Homo sapiens PRSS23 Serine protease 23 (entries 1 to 194 of 388)

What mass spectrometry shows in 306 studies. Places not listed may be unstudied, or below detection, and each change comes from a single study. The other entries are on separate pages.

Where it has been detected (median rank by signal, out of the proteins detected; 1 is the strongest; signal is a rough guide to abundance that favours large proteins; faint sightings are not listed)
lens capsule  no. 74 of 680 (2 studies, 58 to 91)
blood outgrowth endothelial cells  no. 340 of 8300 (1 study)
cardiac endothelial cells  no. 460 of 8400 (1 study)
aortic endothelial cells  no. 600 of 8600 (1 study)
liver endothelial cells  no. 630 of 8400 (1 study)
kidney endothelial cells  no. 640 of 8500 (1 study)
lung endothelial cells  no. 710 of 8500 (1 study)
brain endothelial cells  no. 830 of 8500 (1 study)
carotid atherosclerotic plaque  no. 610 of 4400 (1 study)
iPSC-derived endothelial cells  no. 880 of 6700 (1 study)
HFFF2 cells  no. 920 of 6700 (1 study)
valve interstitial cells  no. 1000 of 7600 (1 study)
iPSC-derived cardiac cells  no. 1000 of 6800 (1 study)
H226 cells  no. 760 of 3100 (1 study)
cardiac fibroblasts  no. 830 of 3200 (2 studies, 580 to 1100)
nasal epithelium ALI culture  no. 1000 of 4300 (1 study)
endothelial cells  no. 1000 of 4300 (1 study)
bronchoalveolar lavage fluid  no. 730 of 2000 (1 study)
nasal epithelium ALI culture (Homo sapiens with Severe acute respiratory syndrome coronavirus 2)  no. 1100 of 4300 (1 study)
nucleus pulposus  no. 480 of 830 (1 study)
ARPE-19 cells  no. 1500 of 8300 (1 study)
neural stem cell spheroids  no. 880 of 2600 (1 study)
NP/inner annulus fibrosus  no. 550 of 990 (1 study)
cardiac microtissue  no. 1000 of 3300 (1 study)
cerebrospinal fluid  no. 540 of 900 (3 studies, 500 to 550)
aortic valve  no. 1200 of 3800 (1 study)
inner annulus fibrosus  no. 580 of 970 (1 study)
coronary artery endothelial cells  no. 1400 of 4700 (3 studies, 1000 to 1500)
retinal pigment epithelium  no. 1700 of 7100 (1 study)
endothelial colony forming cells  no. 1800 of 8300 (1 study)
A549-hACE2 cells (Homo sapiens with Severe acute respiratory syndrome coronavirus 2)  no. 1700 of 6700 (1 study)
A549-hACE2 cells  no. 1700 of 6700 (1 study)
bronchial epithelial cells  no. 1200 of 3700 (1 study)
outer annulus fibrosus  no. 820 of 1500 (1 study)
SCaBER cells  no. 1600 of 5400 (1 study)
SUIT-2 cells  no. 1100 of 2500 (1 study)
HUVEC  no. 2000 of 7500 (4 studies, 1000 to 2800)
thoracic aorta  no. 1900 of 6800 (1 study)
dermal fibroblasts  no. 1800 of 5800 (4 studies, 860 to 3800)
osteoblasts  no. 2000 of 7100 (1 study)
3D bone model  no. 1400 of 3300 (1 study)
bone marrow mesenchymal stromal cells  no. 1600 of 4800 (2 studies, 1000 to 2200)
midbrain organoids  no. 1900 of 6300 (1 study)
Huh7 cells (Homo sapiens with Severe acute respiratory syndrome coronavirus 2)  no. 1600 of 4200 (1 study)
internal thoracic artery endothelial cells  no. 1300 of 3000 (1 study)
EA.hy926 cells  no. 2200 of 7900 (2 studies, 1800 to 2500)
Caco-2 cells  no. 2000 of 6800 (3 studies, 1600 to 2900)
lung microvascular endothelial cells  no. 1700 of 4600 (1 study)
amniotic fluid  no. 1100 of 1700 (2 studies, 960 to 1200)
A549 cells (Homo sapiens with Severe acute respiratory syndrome coronavirus 2)  no. 1800 of 4500 (3 studies, 1700 to 4300)
iPSC-derived astrocytes (Homo sapiens with JC polyomavirus)  no. 2400 of 7600 (1 study)
intestinal organoid monolayers (Homo sapiens with microbial community)  no. 2200 of 6300 (1 study)
mesenchymal stem cells  no. 2300 of 6800 (1 study)
tear fluid  no. 1400 of 2400 (3 studies, 770 to 2100)
HFFF2 cells (Homo sapiens with Human betaherpesvirus 5)  no. 2300 of 6800 (1 study)
astrocytes  no. 2100 of 5600 (1 study)
BT40 cells  no. 1900 of 4600 (1 study)
trophectoderm stem cells  no. 1600 of 3000 (1 study)
femoral artery  no. 1800 of 3600 (1 study)
LX-2 cells  no. 2700 of 7300 (2 studies, 1700 to 3600)
anterior lens capsule  no. 2300 of 5500 (1 study)
PANC-1 cells  no. 2700 of 7200 (4 studies, 770 to 5200)
DLD-1 cells  no. 2300 of 5200 (4 studies, 1300 to 3600)
hTERT RPE-1 cells  no. 2800 of 7100 (3 studies, 2500 to 3400)
Caco-2 cells (Homo sapiens with Severe acute respiratory syndrome coronavirus 2)  no. 2700 of 6100 (2 studies, 2600 to 2700)
liver spheroids  no. 2600 of 5900 (1 study)
MDA-MB-231 cells  no. 2300 of 4400 (10 studies, middle half 1600 to 3200)
cardiac organoids  no. 2500 of 5200 (2 studies, 2100 to 2800)
skin fibroblasts  no. 2200 of 3900 (2 studies, 1700 to 2600)
ECRF24 cells  no. 2000 of 3300 (1 study)
cerebral organoids  no. 3100 of 7800 (1 study)
umbilical vein endothelial cells  no. 2300 of 4200 (2 studies, 1200 to 3400)
astrocytes (Homo sapiens with Severe acute respiratory syndrome coronavirus 2)  no. 2700 of 5600 (1 study)
cortical organoids  no. 2800 of 6100 (1 study)
skeletal muscle  no. 2500 of 4700 (3 studies, 2300 to 3100)
iPSC-derived astrocytes  no. 3000 of 6800 (4 studies, 920 to 4300)
astrocytes (Homo sapiens with Human immunodeficiency virus 1 with Severe acute respiratory syndrome coronavirus 2)  no. 2700 of 5600 (1 study)
DAOY cells  no. 3100 of 7000 (1 study)
embryoid bodies  no. 3500 of 9000 (1 study)
HFFF-TERT fibroblasts  no. 3000 of 6900 (2 studies, 2500 to 3600)
N/TERT-1 keratinocytes  no. 3100 of 6900 (1 study)
RERF-LC-KJ cells  no. 2100 of 3300 (1 study)
RCC4 cells  no. 3000 of 6300 (1 study)
HT-1080 cells  no. 3400 of 8200 (3 studies, 2300 to 5100)
skin  no. 2800 of 5400 (1 study)
dermal lymphatic endothelial cells  no. 2600 of 4600 (1 study)
renal proximal tubular epithelial cells (Homo sapiens with BK polyomavirus)  no. 3100 of 6400 (1 study)
dental pulp stem cells  no. 2600 of 4400 (1 study)
U251 cells  no. 2700 of 4500 (2 studies, 2500 to 2800)
A549 cells  no. 3200 of 6500 (9 studies, middle half 3000 to 3900)
intracellular in epithelial cells (Pseudomonas aeruginosa with Homo sapiens)  no. 2600 of 4200 (1 study)
renal proximal tubular epithelial cells  no. 3200 of 6400 (1 study)
DU145 cells  no. 3100 of 6200 (2 studies, 2300 to 4000)
myoblasts  no. 2400 of 3400 (1 study)
iPSC-derived midbrain progenitor cells  no. 3300 of 6700 (1 study)
GP2d cells  no. 3300 of 6200 (1 study)
blastocyst  no. 3200 of 5800 (1 study)
heart left ventricle  no. 3100 of 5500 (1 study)
HFFF-TERT fibroblasts (Homo sapiens with Vaccinia virus)  no. 3500 of 6900 (2 studies, 3100 to 3900)
pleura  no. 3100 of 5500 (1 study)
occipital artery  no. 2700 of 4200 (1 study)
lentoid bodies  no. 4000 of 8700 (1 study)
iPSC-derived cardiomyocytes  no. 3400 of 6400 (4 studies, 2600 to 6000)
OVCAR-3 cells  no. 4000 of 8700 (2 studies, 3400 to 4600)
HFFF-TERT fibroblasts (Homo sapiens with Human betaherpesvirus 5)  no. 3600 of 7000 (2 studies, 3400 to 3800)
HK-2 cells (Homo sapiens with Severe acute respiratory syndrome coronavirus 2)  no. 2800 of 4300 (1 study)
GAMG cells  no. 3600 of 7000 (2 studies, 3500 to 3800)
enteroids  no. 3500 of 6300 (1 study)
NCI-H660 cells  no. 4300 of 9500 (1 study)
NCI-H2030 cells  no. 3200 of 5000 (1 study)
SK-OV-3 cells  no. 3100 of 4900 (1 study)
HFFF-TERT fibroblasts (Homo sapiens with human cytomegalovirus)  no. 3800 of 7300 (1 study)
Calu-3 cells  no. 3900 of 7400 (1 study)
colon organoids  no. 3900 of 7500 (1 study)
kidney organoids  no. 2900 of 4200 (1 study)
skin organoid epidermis  no. 3800 of 7100 (1 study)
prostate cancer organoids  no. 3900 of 7100 (1 study)
BJ-5ta cells  no. 3800 of 6400 (1 study)
sperm  no. 3400 of 5000 (1 study)
fibroblasts (Homo sapiens with Murine respirovirus)  no. 4100 of 7300 (1 study)
proximal tubular epithelial cells  no. 3800 of 6400 (1 study)
fibroblasts  no. 4100 of 7300 (1 study)
kidney tubular epithelial cells  no. 4700 of 9200 (1 study)
embryonic stem cells  no. 4600 of 9000 (1 study)
MCF7 cells  no. 4400 of 8300 (5 studies, 2900 to 5500)
A375 cells  no. 4300 of 7600 (2 studies, 4100 to 4400)
HaCaT cells  no. 3700 of 5800 (1 study)
SW1990 cells  no. 4200 of 7000 (1 study)
induced hepatocytes  no. 3800 of 5900 (1 study)
patient-derived tumoroids  no. 4100 of 6600 (1 study)
bone marrow mesenchymal stem cells  no. 4300 of 7100 (1 study)
giant cell tumor of bone cells  no. 4300 of 7000 (1 study)
organotypic epidermis  no. 4200 of 6700 (1 study)
colorectal cancer organoids  no. 4100 of 6400 (1 study)
A549 cells (Homo sapiens with Influenza A virus)  no. 3900 of 5600 (3 studies, 2400 to 4100)
HaCaT cells (Homo sapiens with Human alphaherpesvirus 1)  no. 4000 of 5800 (1 study)
K029A cells  no. 4100 of 6300 (1 study)
urothelial cells  no. 4500 of 7500 (1 study)
PEO1 cells  no. 4200 of 6300 (1 study)
urothelial cells (Homo sapiens with BK polyomavirus)  no. 4700 of 7500 (1 study)
fibroblasts (Homo sapiens with human cytomegalovirus)  no. 4400 of 6600 (1 study)
KYSE-270 cells  no. 4900 of 8300 (1 study)
LS1034 cells  no. 4800 of 7900 (1 study)
iPSC-derived neural cells  no. 5000 of 8300 (1 study)
Calu-3 cells (Homo sapiens with Severe acute respiratory syndrome coronavirus 2)  no. 4700 of 7400 (2 studies, 4200 to 5200)
iPSC-derived neuronal cells  no. 4800 of 7600 (1 study)
NCI-H1975 cells  no. 5000 of 7900 (1 study)
placenta barrier model  no. 4700 of 7000 (1 study)
fibroblasts (Homo sapiens with Human betaherpesvirus 5)  no. 4700 of 6900 (1 study)
jejunal enteroids  no. 4600 of 6700 (1 study)
iPSC-derived neurons  no. 5100 of 8100 (2 studies)
iPSC-derived dopaminergic neurons  no. 5300 of 8800 (1 study)
foreskin fibroblasts  no. 4900 of 7200 (1 study)
IMR-90 cells  no. 5000 of 7500 (1 study)
MCF7 and T47D cells  no. 5100 of 7400 (1 study)
SH-SY5Y cells  no. 5700 of 8400 (1 study)
Huh7 cells  no. 6900 of 10000 (2 studies, 6400 to 7400)

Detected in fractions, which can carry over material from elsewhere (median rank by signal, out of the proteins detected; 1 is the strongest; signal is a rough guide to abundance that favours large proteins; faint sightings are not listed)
colorectal cancer organoids, culture medium  no. 68 of 3700 (1 study)
UM-UC-3 cells, extracellular matrix  no. 30 of 650 (1 study)
RPE1 cells, DNA-protein cross-links  no. 67 of 2200 (1 study)
AGS cells, extracellular vesicles  no. 56 of 1400 (1 study)
LAPC-4 cells, extracellular vesicles  no. 130 of 5600 (1 study)
T24 cells, extracellular matrix  no. 63 of 880 (1 study)
MDA-MB-231 cells, extracellular vesicles  no. 100 of 1800 (3 studies, 69 to 200)
AGS cells, extracellular vesicles (Homo sapiens with Helicobacter pylori)  no. 98 of 1600 (1 study)
iPSC-derived cardiac fibroblast matrix, decellularized extracellular matrix  no. 190 of 5700 (1 study)
iPSC-derived astrocytes, culture medium  no. 150 of 3100 (1 study)
J82 cells, extracellular matrix  no. 55 of 430 (1 study)
iPSC-derived astrocytes, extracellular vesicles  no. 180 of 3600 (1 study)
iPSC-derived astrocytes, extracellular vesicles (Homo sapiens with JC polyomavirus)  no. 180 of 3600 (1 study)
A549 cells, culture medium  no. 170 of 2900 (2 studies, 44 to 300)
RPE-1 cells, cell-derived extracellular matrix  no. 110 of 1200 (1 study)
dermal fibroblasts, extracellular matrix  no. 120 of 1400 (1 study)
MCF-7 cells, extracellular vesicles  no. 160 of 2100 (3 studies, 160 to 290)
nasal epithelial cells, mucus  no. 230 of 4000 (1 study)
HBEC34-KT cells, culture medium  no. 270 of 5000 (1 study)
cardiac fibroblasts, culture medium  no. 48 of 160 (1 study)
LN-18 cells, culture medium  no. 87 of 510 (1 study)
glioma cells, extracellular vesicles  no. 120 of 980 (1 study)
keratinocytes, culture medium  no. 160 of 1400 (2 studies, 130 to 190)
LS1034 cells, culture medium  no. 330 of 5700 (1 study)
PANC-1 cells, extracellular vesicles  no. 240 of 2500 (1 study)
bronchial epithelial cells, mucus  no. 310 of 4000 (1 study)
lung, extracellular matrix  no. 88 of 320 (1 study)
BxPC-3 cells, extracellular vesicles  no. 130 of 650 (1 study)
HUVEC, extracellular matrix deposit  no. 200 of 1700 (1 study)
BxPC-3 cells, extracellular vesicles (Homo sapiens with Rattus norvegicus)  no. 160 of 960 (1 study)
pancreatic stellate cells, culture medium  no. 170 of 1100 (1 study)
SUIT-2 cells, culture medium  no. 220 of 1900 (1 study)
fibroblasts, culture medium  no. 200 of 1300 (1 study)
AC16 cells, extracellular vesicles  no. 250 of 2000 (1 study)
blood vessel organoids, secretome  no. 130 of 510 (1 study)
MDA-MB-231 cells, culture medium  no. 300 of 2800 (2 studies, 250 to 350)
stem cells from human exfoliated deciduous teeth, culture medium  no. 260 of 2100 (1 study)